**PWP1 rRNA-processing protein in Candida albicans [A0A1D8PLA3]**

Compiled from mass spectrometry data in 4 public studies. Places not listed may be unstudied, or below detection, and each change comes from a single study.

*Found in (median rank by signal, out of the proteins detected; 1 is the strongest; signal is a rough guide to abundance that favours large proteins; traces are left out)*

* cultured cells	rank 750 of 3600 (3 studies, 580 to 1000)
* bone marrow-derived macrophages (Mus musculus with Candida albicans)	rank 3900 of 9300 (1 study)

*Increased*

* Candida albicans SC5314 cells | Spider medium vs YNB minimal medium | 1.7x (n=4)